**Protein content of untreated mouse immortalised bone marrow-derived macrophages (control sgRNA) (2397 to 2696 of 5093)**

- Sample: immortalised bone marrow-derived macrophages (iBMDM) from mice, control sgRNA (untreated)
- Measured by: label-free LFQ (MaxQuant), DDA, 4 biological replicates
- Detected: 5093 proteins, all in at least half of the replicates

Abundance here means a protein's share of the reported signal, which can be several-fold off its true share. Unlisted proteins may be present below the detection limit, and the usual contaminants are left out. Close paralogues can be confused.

| Rank | Gene | Protein name | Share (ppm) | Detected in |
| --- | --- | --- | --- | --- |
| 2397 | Yif1b | Protein YIF1B | 64 | 4/4 |
| 2398 | Glipr1 | Glioma pathogenesis-related protein 1 | 64 | 4/4 |
| 2399 | Lig3 | DNA ligase 3 | 63 | 4/4 |
| 2400 | Slc39a10 | Zinc transporter ZIP10 | 63 | 4/4 |
| 2401 | Ddx51 | ATP-dependent RNA helicase DDX51 | 63 | 4/4 |
| 2402 | Mecp2 | Methyl-CpG-binding protein 2 | 63 | 4/4 |
| 2403 | Gabarapl2 | Gamma-aminobutyric acid receptor-associated protein-like 2 | 63 | 4/4 |
| 2404 | Mcub | Calcium uniporter regulatory subunit MCUb, mitochondrial | 63 | 4/4 |
| 2405 | Alad | Delta-aminolevulinic acid dehydratase | 63 | 4/4 |
| 2406 | Rps6ka1 | Ribosomal protein S6 kinase alpha-1 | 63 | 4/4 |
| 2407 | Med15 | Mediator of RNA polymerase II transcription subunit 15 | 63 | 4/4 |
| 2408 | Zc3h13 | Zinc finger CCCH domain-containing protein 13 | 63 | 4/4 |
| 2409 | Far1 | Fatty acyl-CoA reductase 1 | 63 | 4/4 |
| 2410 | Rrm2 | Ribonucleoside-diphosphate reductase subunit M2 | 63 | 4/4 |
| 2411 | Uck2 | Uridine-cytidine kinase 2 | 63 | 4/4 |
| 2412 | Usp8 | Ubiquitin carboxyl-terminal hydrolase 8 | 63 | 4/4 |
| 2413 | Ppfibp1 | Liprin-beta-1 | 63 | 4/4 |
| 2414 | Sh3bp2 | SH3 domain-binding protein 2 | 63 | 4/4 |
| 2415 | P4ha1 | Prolyl 4-hydroxylase subunit alpha-1 | 63 | 4/4 |
| 2416 | Mrpl50 | Large ribosomal subunit protein mL50 | 63 | 4/4 |
| 2417 | Sumf1 | Formylglycine-generating enzyme | 63 | 4/4 |
| 2418 | Sap30bp | SAP30-binding protein | 63 | 4/4 |
| 2419 | Lancl2 | LanC-like protein 2 | 63 | 4/4 |
| 2420 | Ndufaf1 | Complex I intermediate-associated protein 30, mitochondrial | 63 | 4/4 |
| 2421 | Ubqln2 | Ubiquilin-2 | 63 | 4/4 |
| 2422 | Clpp | ATP-dependent Clp protease proteolytic subunit, mitochondrial | 63 | 4/4 |
| 2423 | Igf2bp3 | Insulin-like growth factor 2 mRNA-binding protein 3 | 63 | 4/4 |
| 2424 | Cdv3 | Protein CDV3 | 62 | 4/4 |
| 2425 | Aip | AH receptor-interacting protein | 62 | 4/4 |
| 2426 | Akt1 | RAC-alpha serine/threonine-protein kinase | 62 | 4/4 |
| 2427 | Ahctf1 | Protein ELYS | 62 | 4/4 |
| 2428 | Ndufc2 | NADH dehydrogenase [ubiquinone] 1 subunit C2 | 62 | 4/4 |
| 2429 | Nom1 | Nucleolar MIF4G domain-containing protein 1 | 62 | 4/4 |
| 2430 | Cggbp1 | CGG triplet repeat-binding protein 1 | 62 | 4/4 |
| 2431 | Irf5 | Interferon regulatory factor 5 | 62 | 4/4 |
| 2432 | Rnaseh2a | Ribonuclease H2 subunit A | 62 | 4/4 |
| 2433 | Clk3 | Dual specificity protein kinase CLK3 | 62 | 4/4 |
| 2434 | Map4k1 | Mitogen-activated protein kinase kinase kinase kinase 1 | 62 | 4/4 |
| 2435 | Ptp4a2 | Protein tyrosine phosphatase type IVA 2 | 62 | 4/4 |
| 2436 | Trmu | Mitochondrial tRNA-specific 2-thiouridylase 1 | 62 | 4/4 |
| 2437 | Camk2g | Calcium/calmodulin-dependent protein kinase type II subunit gamma | 62 | 4/4 |
| 2438 | Oxsr1 | Serine/threonine-protein kinase OSR1 | 62 | 4/4 |
| 2439 | Brox | BRO1 domain-containing protein BROX | 62 | 4/4 |
| 2440 | Nptn | Neuroplastin | 62 | 4/4 |
| 2441 | Comt | Catechol O-methyltransferase | 62 | 4/4 |
| 2442 | Brd2 | Bromodomain-containing protein 2 | 62 | 4/4 |
| 2443 | Akr1e2 | 1,5-anhydro-D-fructose reductase | 62 | 4/4 |
| 2444 | Commd2 | COMM domain-containing protein 2 | 62 | 4/4 |
| 2445 | Ubr5 | E3 ubiquitin-protein ligase UBR5 | 62 | 4/4 |
| 2446 | Prkra | Interferon-inducible double-stranded RNA-dependent protein kinase activator A | 62 | 4/4 |
| 2447 | Rxrb/Rxra | Retinoic acid receptor RXR-beta | 62 | 4/4 |
| 2448 | Rbm38/Rbm24 | RNA-binding protein 38 | 62 | 4/4 |
| 2449 | Ap1g1 | AP-1 complex subunit gamma-1 | 62 | 4/4 |
| 2450 | Ralb | Ras-related protein Ral-B | 62 | 4/4 |
| 2451 | Prim2 | DNA primase large subunit | 62 | 4/4 |
| 2452 | Pcnp | PEST proteolytic signal-containing nuclear protein | 62 | 4/4 |
| 2453 | Kdm1a | Lysine-specific histone demethylase 1A | 62 | 4/4 |
| 2454 | Ints5 | Integrator complex subunit 5 | 62 | 4/4 |
| 2455 | Stk17b | Serine/threonine-protein kinase 17B | 61 | 4/4 |
| 2456 | Birc6 | Dual E2 ubiquitin-conjugating enzyme/E3 ubiquitin-protein ligase BIRC6 | 61 | 4/4 |
| 2457 | Wrnip1 | ATPase WRNIP1 | 61 | 4/4 |
| 2458 | Ndufaf7 | Protein arginine methyltransferase NDUFAF7, mitochondrial | 61 | 4/4 |
| 2459 | Txndc17 | Thioredoxin domain-containing protein 17 | 61 | 4/4 |
| 2460 | Utp15 | U3 small nucleolar RNA-associated protein 15 homolog | 61 | 4/4 |
| 2461 | Galk2 | N-acetylgalactosamine kinase | 61 | 4/4 |
| 2462 | Timm29 | Mitochondrial import inner membrane translocase subunit Tim29 | 61 | 4/4 |
| 2463 | Galns | N-acetylgalactosamine-6-sulfatase | 61 | 4/4 |
| 2464 | Eif4e3 | Eukaryotic translation initiation factor 4E type 3 | 61 | 4/4 |
| 2465 | Hmgcl | Hydroxymethylglutaryl-CoA lyase, mitochondrial | 61 | 4/4 |
| 2466 | Gid8 | Glucose-induced degradation protein 8 homolog | 61 | 4/4 |
| 2467 | Cr1l | Complement component receptor 1-like protein | 61 | 4/4 |
| 2468 | Med17 | Mediator of RNA polymerase II transcription subunit 17 | 61 | 4/4 |
| 2469 | Rfc3 | Replication factor C subunit 3 | 61 | 4/4 |
| 2470 | Cfdp1 | Craniofacial development protein 1 | 61 | 4/4 |
| 2471 | Themis2 | Protein THEMIS2 | 61 | 4/4 |
| 2472 | Msrb2 | Methionine-R-sulfoxide reductase B2, mitochondrial | 61 | 4/4 |
| 2473 | Emilin2 | EMILIN-2 | 61 | 4/4 |
| 2474 | Rpusd2 | Pseudouridylate synthase RPUSD2 | 61 | 4/4 |
| 2475 | Clcc1 | Chloride channel CLIC-like protein 1 | 61 | 4/4 |
| 2476 | Med27 | Mediator of RNA polymerase II transcription subunit 27 | 61 | 4/4 |
| 2477 | Aldh1l2 | Mitochondrial 10-formyltetrahydrofolate dehydrogenase | 61 | 4/4 |
| 2478 | Srrm1 | Serine/arginine repetitive matrix protein 1 | 60 | 4/4 |
| 2479 | Rcor1 | REST corepressor 1 | 60 | 4/4 |
| 2480 | Rnf114 | E3 ubiquitin-protein ligase RNF114 | 60 | 4/4 |
| 2481 | Cbll1 | E3 ubiquitin-protein ligase Hakai | 60 | 4/4 |
| 2482 | H1-4 | Histone H1.4 | 60 | 4/4 |
| 2483 | Nae1 | NEDD8-activating enzyme E1 regulatory subunit | 60 | 4/4 |
| 2484 | Pofut2 | GDP-fucose protein O-fucosyltransferase 2 | 60 | 4/4 |
| 2485 | Cpne3 | Copine-3 | 60 | 4/4 |
| 2486 | Pigs | GPI-anchor transamidase component PIGS | 60 | 4/4 |
| 2487 | Cradd | Death domain-containing protein CRADD | 60 | 3/4 |
| 2488 | Cdc73 | Parafibromin | 60 | 4/4 |
| 2489 | Nup50 | Nuclear pore complex protein Nup50 | 60 | 4/4 |
| 2490 | Eif2b5 | Translation initiation factor eIF2B subunit epsilon | 60 | 4/4 |
| 2491 | Zfp91 | E3 ubiquitin-protein ligase ZFP91 | 60 | 4/4 |
| 2492 | Vps50 | Syndetin | 60 | 4/4 |
| 2493 | Aldh16a1 | Aldehyde dehydrogenase family 16 member A1 | 60 | 4/4 |
| 2494 | Camk2d | Calcium/calmodulin-dependent protein kinase type II subunit delta | 59 | 4/4 |
| 2495 | Arfip2 | Arfaptin-2 | 59 | 4/4 |
| 2496 | Znf326 | DBIRD complex subunit ZNF326 | 59 | 4/4 |
| 2497 | Pdlim7 | PDZ and LIM domain protein 7 | 59 | 4/4 |
| 2498 | Coq7 | NADPH-dependent 3-demethoxyubiquinone 3-hydroxylase, mitochondrial | 59 | 4/4 |
| 2499 | Setd1a | Histone-lysine N-methyltransferase SETD1A | 59 | 4/4 |
| 2500 | Dap | Death-associated protein 1 | 59 | 4/4 |
| 2501 | Sugt1 | Protein SGT1 homolog | 59 | 4/4 |
| 2502 | Nup210 | Nuclear pore membrane glycoprotein 210 | 59 | 4/4 |
| 2503 | Pik3cd | Phosphatidylinositol 4,5-bisphosphate 3-kinase catalytic subunit delta isoform | 59 | 4/4 |
| 2504 | Psmd5 | 26S proteasome non-ATPase regulatory subunit 5 | 59 | 4/4 |
| 2505 | Exoc4 | Exocyst complex component 4 | 59 | 4/4 |
| 2506 | Fadd | FAS-associated death domain protein | 59 | 4/4 |
| 2507 | Prpf3 | U4/U6 small nuclear ribonucleoprotein Prp3 | 59 | 4/4 |
| 2508 | Armt1 | Damage-control phosphatase ARMT1 | 59 | 4/4 |
| 2509 | Tomm70 | Mitochondrial import receptor subunit TOM70 | 59 | 4/4 |
| 2510 | Msmo1 | Methylsterol monooxygenase 1 | 59 | 4/4 |
| 2511 | Rars2 | Probable arginine--tRNA ligase, mitochondrial | 59 | 4/4 |
| 2512 | Stag2 | Cohesin subunit SA-2 | 59 | 4/4 |
| 2513 | Ckap4 | Cytoskeleton-associated protein 4 | 59 | 4/4 |
| 2514 | Psmg2 | Proteasome assembly chaperone 2 | 58 | 4/4 |
| 2515 | Mlec | Malectin | 58 | 4/4 |
| 2516 | Edc3 | Enhancer of mRNA-decapping protein 3 | 58 | 4/4 |
| 2517 | P2rx7 | P2X purinoceptor 7 | 58 | 4/4 |
| 2518 | Bicd2 | Protein bicaudal D homolog 2 | 58 | 4/4 |
| 2519 | Tlr7 | Toll-like receptor 7 | 58 | 4/4 |
| 2520 | Rchy1 | RING finger and CHY zinc finger domain-containing protein 1 | 58 | 4/4 |
| 2521 | Ckap5 | Cytoskeleton-associated protein 5 | 58 | 4/4 |
| 2522 | Mmgt2 | Membrane magnesium transporter 2 | 58 | 4/4 |
| 2523 | Ascc1 | Activating signal cointegrator 1 complex subunit 1 | 58 | 4/4 |
| 2524 | Man1a1 | Mannosyl-oligosaccharide 1,2-alpha-mannosidase IA | 58 | 4/4 |
| 2525 | Sun1 | SUN domain-containing protein 1 | 58 | 4/4 |
| 2526 | Nek9 | Serine/threonine-protein kinase Nek9 | 58 | 4/4 |
| 2527 | Cbr1 | Carbonyl reductase [NADPH] 1 | 58 | 4/4 |
| 2528 | Tram1 | Translocating chain-associated membrane protein 1 | 58 | 4/4 |
| 2529 | Dnajc8 | DnaJ homolog subfamily C member 8 | 58 | 4/4 |
| 2530 | Gmppa | Mannose-1-phosphate guanylyltransferase regulatory subunit alpha | 58 | 4/4 |
| 2531 | Stat3 | Signal transducer and activator of transcription 3 | 58 | 4/4 |
| 2532 | Xrcc1 | DNA repair protein XRCC1 | 58 | 4/4 |
| 2533 | Aup1 | Lipid droplet-regulating VLDL assembly factor AUP1 | 58 | 4/4 |
| 2534 | Tceanc2 | Transcription elongation factor A N-terminal and central domain-containing protein 2 | 58 | 4/4 |
| 2535 | Ccdc90b | Coiled-coil domain-containing protein 90B, mitochondrial | 58 | 4/4 |
| 2536 | Rcn2 | Reticulocalbin-2 | 58 | 4/4 |
| 2537 | Stx5 | Syntaxin-5 | 58 | 4/4 |
| 2538 | Tor2a | Torsin-2A | 58 | 4/4 |
| 2539 | Mycbp2 | E3 ubiquitin-protein ligase MYCBP2 | 58 | 4/4 |
| 2540 | Acsl5 | Long-chain-fatty-acid--CoA ligase 5 | 58 | 4/4 |
| 2541 | Pisd | Phosphatidylserine decarboxylase proenzyme, mitochondrial | 58 | 4/4 |
| 2542 | Coq9 | Ubiquinone biosynthesis protein COQ9, mitochondrial | 58 | 4/4 |
| 2543 | Nceh1 | Neutral cholesterol ester hydrolase 1 | 58 | 4/4 |
| 2544 | Eno3 | Beta-enolase | 58 | 4/4 |
| 2545 | Samsn1 | SAM domain-containing protein SAMSN-1 | 58 | 4/4 |
| 2546 | Drg2 | Developmentally-regulated GTP-binding protein 2 | 57 | 4/4 |
| 2547 | Cers5 | Ceramide synthase 5 | 57 | 4/4 |
| 2548 | Tomm34 | Mitochondrial import receptor subunit TOM34 | 57 | 4/4 |
| 2549 | S100a13 | Protein S100-A13 | 57 | 4/4 |
| 2550 | Pam16 | Mitochondrial import inner membrane translocase subunit TIM16 | 57 | 4/4 |
| 2551 | Snupn | Snurportin-1 | 57 | 4/4 |
| 2552 | Sppl2a | Signal peptide peptidase-like 2A | 57 | 4/4 |
| 2553 | Sra1 | Steroid receptor RNA activator 1 | 57 | 4/4 |
| 2554 | Psmd4 | 26S proteasome non-ATPase regulatory subunit 4 | 57 | 4/4 |
| 2555 | Cryl1 | Lambda-crystallin homolog | 57 | 4/4 |
| 2556 | Rbm22 | Pre-mRNA-splicing factor RBM22 | 57 | 4/4 |
| 2557 | Sh3gl1/Sh3gl2 | Endophilin-A2 | 57 | 4/4 |
| 2558 | Ppie | Peptidyl-prolyl cis-trans isomerase E | 57 | 4/4 |
| 2559 | Ppp4c | Serine/threonine-protein phosphatase 4 catalytic subunit | 57 | 4/4 |
| 2560 | Snrpe | Small nuclear ribonucleoprotein E | 57 | 4/4 |
| 2561 | Pcm1 | Pericentriolar material 1 protein | 57 | 4/4 |
| 2562 | Pfdn1 | Prefoldin subunit 1 | 57 | 4/4 |
| 2563 | Snx15 | Sorting nexin-15 | 57 | 4/4 |
| 2564 | Plaa | Phospholipase A-2-activating protein | 57 | 4/4 |
| 2565 | Zwilch | Protein zwilch homolog | 57 | 4/4 |
| 2566 | Champ1 | Chromosome alignment-maintaining phosphoprotein 1 | 57 | 4/4 |
| 2567 | Golga4 | Golgin subfamily A member 4 | 57 | 4/4 |
| 2568 | Ddx27 | Probable ATP-dependent RNA helicase DDX27 | 57 | 4/4 |
| 2569 | Adprh | ADP-ribosylhydrolase ARH1 | 57 | 4/4 |
| 2570 | Map2k2 | Dual specificity mitogen-activated protein kinase kinase 2 | 57 | 4/4 |
| 2571 | Rbm15 | RNA-binding protein 15 | 57 | 4/4 |
| 2572 | Mlh1 | DNA mismatch repair protein Mlh1 | 56 | 4/4 |
| 2573 | Pdpk1 | 3-phosphoinositide-dependent protein kinase 1 | 56 | 4/4 |
| 2574 | Slx9 | Ribosome biogenesis protein SLX9 homolog | 56 | 4/4 |
| 2575 | Clasp2 | CLIP-associating protein 2 | 56 | 4/4 |
| 2576 | Chmp7 | Charged multivesicular body protein 7 | 56 | 4/4 |
| 2577 | Ctsc | Dipeptidyl peptidase 1 | 56 | 4/4 |
| 2578 | Hmgb3 | High mobility group protein B3 | 56 | 4/4 |
| 2579 | Ikbkg | NF-kappa-B essential modulator | 56 | 4/4 |
| 2580 | Tmem30a | Cell cycle control protein 50A | 56 | 4/4 |
| 2581 | Wnk1 | Serine/threonine-protein kinase WNK1 | 56 | 4/4 |
| 2582 | Pip5k1c | Phosphatidylinositol 4-phosphate 5-kinase type-1 gamma | 56 | 4/4 |
| 2583 | Gclc | Glutamate--cysteine ligase catalytic subunit | 56 | 4/4 |
| 2584 | Hras | GTPase HRas | 56 | 4/4 |
| 2585 | Mrpl37 | Large ribosomal subunit protein mL37 | 56 | 4/4 |
| 2586 | Kif2a | Kinesin-like protein KIF2A | 56 | 4/4 |
| 2587 | Phax | Phosphorylated adapter RNA export protein | 56 | 4/4 |
| 2588 | Emg1 | Ribosomal RNA small subunit methyltransferase NEP1 | 56 | 4/4 |
| 2589 | Scrn3 | Secernin-3 | 56 | 4/4 |
| 2590 | Ptgr3 | Prostaglandin reductase-3 | 56 | 4/4 |
| 2591 | Nek7 | Serine/threonine-protein kinase Nek7 | 56 | 4/4 |
| 2592 | Ddx20 | Probable ATP-dependent RNA helicase DDX20 | 56 | 4/4 |
| 2593 | Rbm19 | Probable RNA-binding protein 19 | 56 | 4/4 |
| 2594 | Myo9b | Unconventional myosin-IXb | 56 | 4/4 |
| 2595 | Nubp1 | Cytosolic Fe-S cluster assembly factor NUBP1 | 56 | 4/4 |
| 2596 | Ubp1 | Upstream-binding protein 1 | 56 | 3/4 |
| 2597 | D8Ertd738e | Leydig cell tumor 10 kDa protein homolog | 56 | 4/4 |
| 2598 | Arl6ip4 | ADP-ribosylation factor-like protein 6-interacting protein 4 | 56 | 4/4 |
| 2599 | Ado | 2-aminoethanethiol dioxygenase | 56 | 4/4 |
| 2600 | Cd300a | CMRF35-like molecule 8 | 56 | 4/4 |
| 2601 | Osbp | Oxysterol-binding protein 1 | 56 | 4/4 |
| 2602 | Pip5k1a | Phosphatidylinositol 4-phosphate 5-kinase type-1 alpha | 56 | 4/4 |
| 2603 | Bckdk | Branched-chain alpha-ketoacid dehydrogenase kinase | 55 | 4/4 |
| 2604 | Fndc3b | Fibronectin type III domain-containing protein 3B | 55 | 4/4 |
| 2605 | Gtpbp1 | GTP-binding protein 1 | 55 | 4/4 |
| 2606 | Ctu1 | Cytoplasmic tRNA 2-thiolation protein 1 | 55 | 4/4 |
| 2607 | Nit1 | Deaminated glutathione amidase | 55 | 4/4 |
| 2608 | Hdac2 | Histone deacetylase 2 | 55 | 4/4 |
| 2609 | Ube2o | (E3-independent) E2 ubiquitin-conjugating enzyme UBE2O | 55 | 4/4 |
| 2610 | Dhrs4 | Dehydrogenase/reductase SDR family member 4 | 55 | 4/4 |
| 2611 | Ndufa12 | NADH dehydrogenase [ubiquinone] 1 alpha subcomplex subunit 12 | 55 | 4/4 |
| 2612 | Ngdn | Neuroguidin | 55 | 4/4 |
| 2613 | Thoc3 | THO complex subunit 3 | 55 | 4/4 |
| 2614 | Krr1 | KRR1 small subunit processome component homolog | 55 | 4/4 |
| 2615 | Cbx5 | Chromobox protein homolog 5 | 55 | 4/4 |
| 2616 | Nudcd1 | NudC domain-containing protein 1 | 55 | 4/4 |
| 2617 | Nipsnap1 | Protein NipSnap homolog 1 | 55 | 4/4 |
| 2618 | Sf3b6 | Splicing factor 3B subunit 6 | 55 | 4/4 |
| 2619 | Cpsf1 | Cleavage and polyadenylation specificity factor subunit 1 | 55 | 4/4 |
| 2620 | Aebp2 | Zinc finger protein AEBP2 | 55 | 4/4 |
| 2621 | Vps11 | Vacuolar protein sorting-associated protein 11 homolog | 55 | 4/4 |
| 2622 | Wdr89 | WD repeat-containing protein 89 | 55 | 4/4 |
| 2623 | Mettl2 | tRNA N(3)-cytidine methyltransferase METTL2 | 55 | 4/4 |
| 2624 | Polr1e | DNA-directed RNA polymerase I subunit RPA49 | 54 | 4/4 |
| 2625 | Q8C5K5 | Uncharacterized protein CXorf38 homolog | 54 | 4/4 |
| 2626 | Hist2h2aa1/H2ac20 | Histone H2A type 2-A | 54 | 4/4 |
| 2627 | Myh7b | Myosin-7B | 54 | 4/4 |
| 2628 | Pigt | GPI-anchor transamidase component PIGT | 54 | 4/4 |
| 2629 | Bsg | Basigin | 54 | 4/4 |
| 2630 | Rnmt | mRNA cap guanine-N(7) methyltransferase | 54 | 4/4 |
| 2631 | Oxsm | 3-oxoacyl-[acyl-carrier-protein] synthase, mitochondrial | 54 | 4/4 |
| 2632 | Acbd3 | Golgi resident protein GCP60 | 54 | 4/4 |
| 2633 | Pafah1b3 | Platelet-activating factor acetylhydrolase IB subunit alpha1 | 54 | 4/4 |
| 2634 | Slc39a7 | Zinc transporter SLC39A7 | 54 | 2/4 |
| 2635 | Ankrd13a | Ankyrin repeat domain-containing protein 13A | 54 | 4/4 |
| 2636 | Gvin1 | Interferon-induced very large GTPase 1 | 54 | 4/4 |
| 2637 | Ubash3b | Ubiquitin-associated and SH3 domain-containing protein B | 54 | 4/4 |
| 2638 | Elp5 | Elongator complex protein 5 | 54 | 4/4 |
| 2639 | Spg7 | Mitochondrial inner membrane m-AAA protease component paraplegin | 54 | 4/4 |
| 2640 | Txnrd2 | Thioredoxin reductase 2, mitochondrial | 54 | 4/4 |
| 2641 | Ano10 | Anoctamin-10 | 54 | 4/4 |
| 2642 | Cmc2 | COX assembly mitochondrial protein 2 homolog | 54 | 4/4 |
| 2643 | Fdxr | NADPH:adrenodoxin oxidoreductase, mitochondrial | 54 | 4/4 |
| 2644 | Pdk3 | [Pyruvate dehydrogenase (acetyl-transferring)] kinase isozyme 3, mitochondrial | 54 | 4/4 |
| 2645 | Tmed2 | Transmembrane emp24 domain-containing protein 2 | 54 | 4/4 |
| 2646 | Hmga1 | High mobility group protein HMG-I/HMG-Y | 54 | 4/4 |
| 2647 | Cactin | Splicing factor Cactin | 54 | 4/4 |
| 2648 | Gns | N-acetylglucosamine-6-sulfatase | 54 | 4/4 |
| 2649 | Dera | Deoxyribose-phosphate aldolase | 54 | 4/4 |
| 2650 | Lrch3 | DISP complex protein LRCH3 | 54 | 4/4 |
| 2651 | Ppp3cb | Serine/threonine-protein phosphatase 2B catalytic subunit beta isoform | 54 | 4/4 |
| 2652 | Pef1 | Peflin | 54 | 4/4 |
| 2653 | Numb | Protein numb homolog | 54 | 4/4 |
| 2654 | Pabpn1 | Polyadenylate-binding protein 2 | 54 | 4/4 |
| 2655 | Plbd2 | Putative phospholipase B-like 2 | 54 | 4/4 |
| 2656 | Surf2 | Surfeit locus protein 2 | 54 | 4/4 |
| 2657 | Strn3 | Striatin-3 | 54 | 4/4 |
| 2658 | Mgst3 | Glutathione S-transferase 3, mitochondrial | 54 | 4/4 |
| 2659 | Stam2 | Signal transducing adapter molecule 2 | 54 | 4/4 |
| 2660 | Git1 | ARF GTPase-activating protein GIT1 | 54 | 4/4 |
| 2661 | Hgs | Hepatocyte growth factor-regulated tyrosine kinase substrate | 53 | 4/4 |
| 2662 | Mettl1 | tRNA (guanine-N(7)-)-methyltransferase | 53 | 4/4 |
| 2663 | Thoc1 | THO complex subunit 1 | 53 | 4/4 |
| 2664 | Riok1 | Serine/threonine-protein kinase RIO1 | 53 | 4/4 |
| 2665 | Tnpo2 | Transportin-2 | 53 | 4/4 |
| 2666 | Mad1l1 | Mitotic spindle assembly checkpoint protein MAD1 | 53 | 4/4 |
| 2667 | Spart | Spartin | 53 | 4/4 |
| 2668 | Lmnb2 | Lamin-B2 | 53 | 4/4 |
| 2669 | Pus7l | Pseudouridylate synthase PUS7L | 53 | 4/4 |
| 2670 | Actr10 | Actin-related protein 10 | 53 | 4/4 |
| 2671 | Ly9 | T-lymphocyte surface antigen Ly-9 | 53 | 4/4 |
| 2672 | Ndufa13 | NADH dehydrogenase [ubiquinone] 1 alpha subcomplex subunit 13 | 53 | 4/4 |
| 2673 | Ccdc51 | Mitochondrial potassium channel | 53 | 4/4 |
| 2674 | Mib1 | E3 ubiquitin-protein ligase MIB1 | 53 | 4/4 |
| 2675 | Osbpl11 | Oxysterol-binding protein-related protein 11 | 53 | 4/4 |
| 2676 | Ppfia2 | Liprin-alpha-2 | 53 | 4/4 |
| 2677 | Spag9 | C-Jun-amino-terminal kinase-interacting protein 4 | 53 | 4/4 |
| 2678 | Polr2l | DNA-directed RNA polymerases I, II, and III subunit RPABC5 | 53 | 4/4 |
| 2679 | Synj2bp | Synaptojanin-2-binding protein | 53 | 4/4 |
| 2680 | Lgalsl | Galectin-related protein | 53 | 4/4 |
| 2681 | Uri1 | Unconventional prefoldin RPB5 interactor | 53 | 4/4 |
| 2682 | Trim26 | Tripartite motif-containing protein 26 | 53 | 4/4 |
| 2683 | Nipsnap3b | Protein NipSnap homolog 3B | 53 | 4/4 |
| 2684 | Srp9 | Signal recognition particle 9 kDa protein | 53 | 4/4 |
| 2685 | Mia3 | Transport and Golgi organization protein 1 homolog | 53 | 4/4 |
| 2686 | Ppp1r21 | Protein phosphatase 1 regulatory subunit 21 | 53 | 4/4 |
| 2687 | Ak3 | GTP:AMP phosphotransferase AK3, mitochondrial | 53 | 4/4 |
| 2688 | Ppil2 | RING-type E3 ubiquitin-protein ligase PPIL2 | 52 | 4/4 |
| 2689 | Sash3 | SAM and SH3 domain-containing protein 3 | 52 | 4/4 |
| 2690 | Mrpl4 | Large ribosomal subunit protein uL4m | 52 | 4/4 |
| 2691 | Dnmt3a | DNA (cytosine-5)-methyltransferase 3A | 52 | 4/4 |
| 2692 | Limd1 | LIM domain-containing protein 1 | 52 | 4/4 |
| 2693 | Phc2 | Polyhomeotic-like protein 2 | 52 | 3/4 |
| 2694 | Man2a1 | Alpha-mannosidase 2 | 52 | 4/4 |
| 2695 | Tep1 | Telomerase protein component 1 | 52 | 4/4 |
| 2696 | Emc2 | ER membrane protein complex subunit 2 | 52 | 4/4 |